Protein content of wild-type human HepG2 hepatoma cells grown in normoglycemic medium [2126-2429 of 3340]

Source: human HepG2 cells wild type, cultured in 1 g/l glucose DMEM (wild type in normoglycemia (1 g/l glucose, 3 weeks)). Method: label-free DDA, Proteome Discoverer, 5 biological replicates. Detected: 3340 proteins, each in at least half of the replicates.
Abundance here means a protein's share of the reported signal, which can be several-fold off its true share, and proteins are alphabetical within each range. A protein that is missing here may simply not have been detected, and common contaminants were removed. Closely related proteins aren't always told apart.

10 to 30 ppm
Aladin (AAAS); Mitochondrial potassium channel ATP-binding subunit (ABCB8); ATP-binding cassette sub-family D member 3 (ABCD3); Acetyl-CoA carboxylase 1 (ACACA); Acyl-CoA dehydrogenase family member 11 (ACAD11); Malonate--CoA ligase ACSF3, mitochondrial (ACSF3); Actin-related protein 5 (ACTR5); Adenylosuccinate synthetase isozyme 2 (ADSS2); Acylglycerol kinase, mitochondrial (AGK); 1-acyl-sn-glycerol-3-phosphate acyltransferase epsilon (AGPAT5); Protein ELYS (AHCTF1); Adenylate kinase isoenzyme 1 (AK1); Aldo-keto reductase family 1 member D1 (AKR1D1); Delta-aminolevulinic acid dehydratase (ALAD); Cytosolic 10-formyltetrahydrofolate dehydrogenase (ALDH1L1); Mitochondrial 10-formyltetrahydrofolate dehydrogenase (ALDH1L2); Dolichyl-phosphate beta-glucosyltransferase (ALG5); Aminomethyltransferase, mitochondrial (AMT); Ankyrin repeat and KH domain-containing protein 1 (ANKHD1); Annexin A7 (ANXA7); Aldehyde oxidase (AOX1); AP-2 complex subunit alpha-2 (AP2A2); AP-3 complex subunit mu-1 (AP3M1); Arfaptin-1 (ARFIP1); Rho guanine nucleotide exchange factor 10-like protein (ARHGEF10L).
Armadillo repeat-containing protein 1 (ARMC1); Armadillo repeat-containing X-linked protein 3 (ARMCX3); Arylsulfatase L (ARSL); Asparagine synthetase [glutamine-hydrolyzing] (ASNS); V-type proton ATPase 116 kDa subunit a 1 (ATP6V0A1); V-type proton ATPase subunit H (ATP6V1H); BolA-like protein 3 (BOLA3); Serine hydrolase BPHL (BPHL); Butyrophilin subfamily 2 member A1 (BTN2A1); Multifunctional protein CAD (CAD); Calcium-binding and coiled-coil domain-containing protein 2 (CALCOCO2); Adenylyl cyclase-associated protein 2 (CAP2); Cysteine--tRNA ligase, cytoplasmic (CARS1); Probable cysteine--tRNA ligase, mitochondrial (CARS2); Protein CASC3 (CASC3); Caspase-3 (CASP3); Calpastatin (CAST); Chromobox protein homolog 5 (CBX5); Chromobox protein homolog 8 (CBX8); CCN family member 2 (CCN2); Cyclin-T1 (CCNT1); Centrosomal protein 43 (CEP43); Chromosome alignment-maintaining phosphoprotein 1 (CHAMP1); Charged multivesicular body protein 4b (CHMP4B); Cytosolic iron-sulfur assembly component 2B (CIAO2B).
CAP-Gly domain-containing linker protein 1 (CLIP1); Mitochondrial disaggregase (CLPB); CCR4-NOT transcription complex subunit 1 (CNOT1); Coilin (COIL); Collagen alpha-1(XVIII) chain (COL18A1); COP9 signalosome complex subunit 5 (COPS5); Ubiquinone biosynthesis protein COQ9, mitochondrial (COQ9); Cytochrome c oxidase subunit 7A2, mitochondrial (COX7A2); Carbamoyl-phosphate synthase [ammonia], mitochondrial (CPS1); Cysteine-rich PDZ-binding protein (CRIPT); Cytochrome P450 3A4 (CYP3A4); Disabled homolog 2-interacting protein (DAB2IP); Small ribosomal subunit protein mS29 (DAP3); Aromatic-L-amino-acid decarboxylase (DDC); Probable ATP-dependent RNA helicase DDX6 (DDX6); Deoxyribose-phosphate aldolase (DERA); Delta(24)-sterol reductase (DHCR24); Dihydroorotate dehydrogenase (quinone), mitochondrial (DHODH); Pre-mRNA-splicing factor ATP-dependent RNA helicase PRP16 (DHX38); Disks large homolog 1 (DLG1); Dystrophin (DMD); Dihydropyrimidinase (DPYS); Protein Dr1 (DR1); Destrin (DSTN); D-aminoacyl-tRNA deacylase 1 (DTD1).
Receptor-binding cancer antigen expressed on SiSo cells (EBAG9); EH domain-containing protein 4 (EHD4); Translation initiation factor eIF2B subunit alpha (EIF2B1); Eukaryotic translation initiation factor 4E (EIF4E); ETS-related transcription factor Elf-1 (ELF1); Elongin-C (ELOC); ER membrane protein complex subunit 8 (EMC8); Gamma-enolase (ENO2); Extended synaptotagmin-2 (ESYT2); Exosome complex component RRP46 (EXOSC5); Protein NOXP20 (FAM114A1); Protocadherin Fat 1 (FAT1); F-box only protein 2 (FBXO2); Squalene synthase (FDFT1); Peptidyl-prolyl cis-trans isomerase FKBP14 (FKBP14); Peptidyl-prolyl cis-trans isomerase FKBP8 (FKBP8); FAD synthase (FLAD1); Protein flightless-1 homolog (FLII); Filamin-C (FLNC); Flavin-containing monooxygenase 5 (FMO5); Protein FRG1 (FRG1); Gamma-aminobutyric acid receptor-associated protein-like 2 (GABARAPL2); Large ribosomal subunit protein mL64 (GADD45GIP1); 2-amino-3-ketobutyrate coenzyme A ligase, mitochondrial (GCAT); GTP cyclohydrolase 1 feedback regulatory protein (GCHFR).
Glutamate--cysteine ligase regulatory subunit (GCLM); Ganglioside-induced differentiation-associated protein 1 (GDAP1); ATPase GET3 (GET3); FAD-linked sulfhydryl oxidase ALR (GFER); Gamma-glutamylcyclotransferase (GGCT); PDZ domain-containing protein GIPC1 (GIPC1); Beta-galactosidase (GLB1); Guanine nucleotide-binding protein G(i) subunit alpha-2 (GNAI2); Guanine nucleotide-binding protein G(i) subunit alpha-3 (GNAI3); Guanine nucleotide-binding protein-like 1 (GNL1); Vesicle transport protein GOT1B (GOLT1B); Golgi-associated PDZ and coiled-coil motif-containing protein (GOPC); Golgi SNAP receptor complex member 2 (GOSR2); Histone H2B type 2-E (H2BC21); 2-hydroxyacyl-CoA lyase 1 (HACL1); Heme-binding protein 2 (HEBP2); Heme oxygenase 1 (HMOX1); Hepatocyte nuclear factor 4-alpha (HNF4A); HCLS1-binding protein 3 (HS1BP3); Estradiol 17-beta-dehydrogenase 11 (HSD17B11); 17-beta-hydroxysteroid dehydrogenase type 2 (HSD17B2); Heat shock 70 kDa protein 14 (HSPA14); Heat shock 70 kDa protein 1-like (HSPA1L); 17S U2 SnRNP complex component HTATSF1 (HTATSF1); Insulin-degrading enzyme (IDE).
Isopentenyl-diphosphate Delta-isomerase 1 (IDI1); Importin-9 (IPO9); Iron-sulfur cluster assembly 2 homolog, mitochondrial (ISCA2); Integrin alpha-V (ITGAV); Jupiter microtubule associated homolog 2 (JPT2); Lysine-specific histone demethylase 1A (KDM1A); Ragulator complex protein LAMTOR3 (LAMTOR3); Glutathione S-transferase LANCL1 (LANCL1); La-related protein 4B (LARP4B); RNA polymerase-associated protein LEO1 (LEO1); Leucine-rich repeat-containing G-protein coupled receptor 4 (LGR4); DNA ligase 1 (LIG1); ADP-ribose glycohydrolase MACROD1 (MACROD1); Protein mago nashi homolog 2 (MAGOHB); S-adenosylmethionine synthase isoform type-2 (MAT2A); Protein max (MAX); Muscleblind-like protein 1 (MBNL1); DNA replication licensing factor MCM4 (MCM4); DNA replication licensing factor MCM5 (MCM5); Methionine aminopeptidase 2 (METAP2); Alpha-1,6-mannosyl-glycoprotein 2-beta-N-acetylglucosaminyltransferase (MGAT2); MICOS complex subunit MIC13 (MICOS13); Mitochondrial intermediate peptidase (MIPEP); MAGUK p55 subfamily member 7 (MPP7); Large ribosomal subunit protein uL18m (MRPL18).
Large ribosomal subunit protein uL22m (MRPL22); Large ribosomal subunit protein mL44 (MRPL44); Large ribosomal subunit protein uL29m (MRPL47); Large ribosomal subunit protein mL49 (MRPL49); Small ribosomal subunit protein mS25 (MRPS25); Small ribosomal subunit protein uS9m (MRPS9); Serine/threonine-protein kinase mTOR (MTOR); Unconventional myosin-XVIIIa (MYO18A); N-alpha-acetyltransferase 10 (NAA10); NEDD8-activating enzyme E1 regulatory subunit (NAE1); Nuclear cap-binding protein subunit 3 (NCBP3); Natural cytotoxicity triggering receptor 3 ligand 1 (NCR3LG1); NEDD4 family-interacting protein 1 (NDFIP1); Protein NDRG3 (NDRG3); NADH dehydrogenase [ubiquinone] 1 beta subcomplex subunit 5, mitochondrial (NDUFB5); Ubiquitin-like protein NEDD8 (NEDD8); Serine/threonine-protein kinase Nek9 (NEK9); Neuroguidin (NGDN); H/ACA ribonucleoprotein complex subunit 2 (NHP2); Ninjurin-1 (NINJ1); Nucleolar complex protein 2 homolog (NOC2L); Nucleolar protein 10 (NOL10); Polynucleotide 5'-hydroxyl-kinase NOL9 (NOL9); 5'-nucleotidase domain-containing protein 2 (NT5DC2); 5'-nucleotidase (NT5E).
Cancer-related nucleoside-triphosphatase (NTPCR); FMR1-interacting protein NUFIP2 (NUFIP2); Nuclear pore complex protein Nup155 (NUP155); Nuclear pore complex protein Nup160 (NUP160); Nucleoporin NUP188 (NUP188); Nucleoporin NUP42 (NUP42); UDP-N-acetylglucosamine--peptide N-acetylglucosaminyltransferase 110 kDa subunit (OGT); Osteoclast-stimulating factor 1 (OSTF1); Mitochondrial inner membrane protein OXA1L (OXA1L); Serine/threonine-protein kinase OSR1 (OXSR1); PALM2-AKAP2 fusion protein (PALM2AKAP2); Partitioning defective 3 homolog (PARD3); Prenylcysteine oxidase 1 (PCYOX1); Myomegalin (PDE4DIP); Sister chromatid cohesion protein PDS5 homolog A (PDS5A); Glycerol-3-phosphate phosphatase (PGP); PHD finger protein 3 (PHF3); Phosphatidylserine decarboxylase proenzyme, mitochondrial (PISD); Serine/threonine-protein kinase N2 (PKN2); Phospholipase D1 (PLD1); 5'-3' exonuclease PLD3 (PLD3); Procollagen-lysine,2-oxoglutarate 5-dioxygenase 1 (PLOD1); Procollagen-lysine,2-oxoglutarate 5-dioxygenase 2 (PLOD2); Plastin-1 (PLS1); Phosphomevalonate kinase (PMVK).
DNA polymerase beta (POLB); DNA polymerase epsilon subunit 3 (POLE3); DNA-directed RNA polymerases I and III subunit RPAC2 (POLR1D); Inorganic pyrophosphatase 2, mitochondrial (PPA2); Peptidyl-prolyl cis-trans isomerase H (PPIH); Peptidyl-prolyl cis-trans isomerase-like 4 (PPIL4); Serine/threonine-protein phosphatase PP1-gamma catalytic subunit (PPP1CC); Serine/threonine-protein phosphatase 1 regulatory subunit 10 (PPP1R10); Serine/threonine-protein phosphatase 2A catalytic subunit beta isoform (PPP2CB); Serine/threonine-protein phosphatase 2A 56 kDa regulatory subunit delta isoform (PPP2R5D); Serine/threonine-protein phosphatase 5 (PPP5C); Serine/threonine-protein phosphatase 6 catalytic subunit (PPP6C); Serine/threonine-protein phosphatase 6 regulatory subunit 2 (PPP6R2); Protein arginine N-methyltransferase 1 (PRMT1); U4/U6 small nuclear ribonucleoprotein Prp4 (PRPF4); Proteasome subunit alpha type-6 (PSMA6); 26S proteasome non-ATPase regulatory subunit 13 (PSMD13); 26S proteasome non-ATPase regulatory subunit 14 (PSMD14); Prostaglandin E synthase 3 (PTGES3); Tyrosine-protein phosphatase non-receptor type 1 (PTPN1); Receptor-type tyrosine-protein phosphatase kappa (PTPRK); Receptor-type tyrosine-protein phosphatase S (PTPRS); Periodic tryptophan protein 2 homolog (PWP2); Ras-related protein Rab-2A (RAB2A); Ras-related protein Rab-2B (RAB2B).
Ras-related protein Ral-A (RALA); Histone-binding protein RBBP7 (RBBP7); RNA-binding protein 12 (RBM12); Probable RNA-binding protein 19 (RBM19); RNA-binding protein 7 (RBM7); Replication factor C subunit 4 (RFC4); Rho-related GTP-binding protein RhoC (RHOC); E3 ubiquitin-protein ligase RING1 (RING1); E3 ubiquitin-protein ligase BRE1B (RNF40); Regulation of nuclear pre-mRNA domain-containing protein 2 (RPRD2); RUS family member 1 (RUSF1); Protein S100-P (S100P); Lysosome membrane protein 2 (SCARB2); Stearoyl-CoA desaturase (SCD); Stromal cell-derived factor 2 (SDF2); Signal peptidase complex catalytic subunit SEC11C (SEC11C); Protein transport protein Sec24A (SEC24A); Protein sel-1 homolog 1 (SEL1L); Sideroflexin-4 (SFXN4); Shiftless antiviral inhibitor of ribosomal frameshifting protein (SHFL); NAD-dependent protein deacetylase sirtuin-3, mitochondrial (SIRT3); Solute carrier family 35 member F6 (SLC35F6); Anion exchange protein 2 (SLC4A2); Structural maintenance of chromosomes protein 2 (SMC2); Structural maintenance of chromosomes protein 6 (SMC6).
Small integral membrane protein 1 (SMIM1); Small integral membrane protein 20 (SMIM20); Spermine synthase (SMS); Sortilin-related receptor (SORL1); Cytospin-A (SPECC1L); Protein spinster homolog 1 (SPNS1); Protein sprouty homolog 4 (SPRY4); Serine palmitoyltransferase 1 (SPTLC1); Splicing regulatory glutamine/lysine-rich protein 1 (SREK1); SRSF protein kinase 1 (SRPK1); Signal transducer and activator of transcription 1-alpha/beta (STAT1); Serine-threonine kinase receptor-associated protein (STRAP); Striatin-interacting protein 1 (STRIP1); Syntaxin-binding protein 2 (STXBP2); Threonine--tRNA ligase, mitochondrial (TARS2); Tuftelin-interacting protein 11 (TFIP11); Transmembrane emp24 domain-containing protein 4 (TMED4); Transmembrane protein 106B (TMEM106B); Transmembrane protein 126A (TMEM126A); Transmembrane protein 209 (TMEM209); Transmembrane protein 214 (TMEM214); Transmembrane protein 33 (TMEM33); Thiol S-methyltransferase TMT1B (TMT1B); 182 kDa tankyrase-1-binding protein (TNKS1BP1); E3 ubiquitin-protein ligase TRIM47 (TRIM47).
Thyroid receptor-interacting protein 11 (TRIP11); tRNA (guanine(26)-N(2))-dimethyltransferase (TRMT1); tRNA (adenine(58)-N(1))-methyltransferase catalytic subunit TRMT61A (TRMT61A); Mitochondrial tRNA-specific 2-thiouridylase 1 (TRMU); Translin-associated protein X (TSNAX); Tetratricopeptide repeat protein 1 (TTC1); Tubulin alpha-1C chain (TUBA1C); Tubulin beta-6 chain (TUBB6); Twinfilin-1 (TWF1); Ubiquitin-like modifier-activating enzyme 5 (UBA5); Ubiquitin-associated protein 2-like (UBAP2L); Ubiquitin-conjugating enzyme E2 L3 (UBE2L3); UBX domain-containing protein 1 (UBXN1); UBX domain-containing protein 7 (UBXN7); Ubiquitin-fold modifier 1 (UFM1); Protein unc-45 homolog A (UNC45A); Uracil-DNA glycosylase (UNG); Uroporphyrinogen decarboxylase (UROD); UDP-glucuronic acid decarboxylase 1 (UXS1); Protein VAC14 homolog (VAC14); Vacuolar protein sorting-associated protein 18 homolog (VPS18); Visinin-like protein 1 (VSNL1); WD repeat and FYVE domain-containing protein 1 (WDFY1); NEDD4-like E3 ubiquitin-protein ligase WWP2 (WWP2); Exportin-1 (XPO1).
Protein YIPF5 (YIPF5); Zinc finger C3HC-type protein 1 (ZC3HC1); Zinc finger CCCH-type with G patch domain-containing protein (ZGPAT); MYND-type zinc finger-containing chromatin reader ZMYND8 (ZMYND8).